**Gephyrin (GPHN), Equus caballus**

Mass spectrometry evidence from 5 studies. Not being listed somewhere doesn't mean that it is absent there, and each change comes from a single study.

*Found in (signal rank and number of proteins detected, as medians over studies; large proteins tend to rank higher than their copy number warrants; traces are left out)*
* left ventricle [rank 1500 of 4500 (1 study)]
* right atrium [rank 1500 of 4800 (1 study)]
* right ventricle [rank 1600 of 4600 (1 study)]
* articular cartilage [rank 1500 of 3000 (1 study)]
* common digital extensor tendon [rank 1800 of 3800 (1 study)]
* left atrium [rank 1700 of 3100 (3 studies, 1200 to 2000)]
* superficial digital flexor tendon [rank 2400 of 4600 (1 study)]
* deep digital flexor tendon [rank 2300 of 3900 (1 study)]

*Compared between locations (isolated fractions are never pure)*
* superficial digital flexor tendon vs common digital extensor tendon [Equus caballus]: 1.7x lower (n=19)